At5g11810 – Uncharacterized protein in Arabidopsis thaliana

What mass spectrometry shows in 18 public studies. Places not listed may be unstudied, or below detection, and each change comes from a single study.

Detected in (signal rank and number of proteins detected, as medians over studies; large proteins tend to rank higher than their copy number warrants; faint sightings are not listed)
cell suspension culture [rank 690 of 4800 (1 study)]
whole plant [rank 1800 of 4600 (3 studies, 1800 to 3000)]
leaf epidermis [rank 1700 of 3700 (1 study)]
root [rank 2300 of 7100 (4 studies, 1400 to 3400)]
seedling [rank 2000 of 5400 (5 studies, 1600 to 3600)]
leaf epidermis (Arabidopsis thaliana with Fusarium graminearum) [rank 2100 of 3600 (1 study)]
cultured cells [rank 2200 of 3500 (3 studies, 1000 to 2200)]
rosette [rank 2600 of 4600 (2 studies, 2200 to 3000)]
shoot [rank 3500 of 6000 (3 studies, 1800 to 3800)]

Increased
nitrogen starvation vs control with nitrogen [Arabidopsis thaliana Col-0 plants]: 1.6x (n=4)
nitrogen starvation vs control with nitrogen, in atg5 knockout [Arabidopsis thaliana plants]: 1.6x (n=4)

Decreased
96 h white light vs 0 h (etiolated) [whole seedlings of Arabidopsis thaliana Col-0 grown 3 days in the dark]: 1.8x (n=3)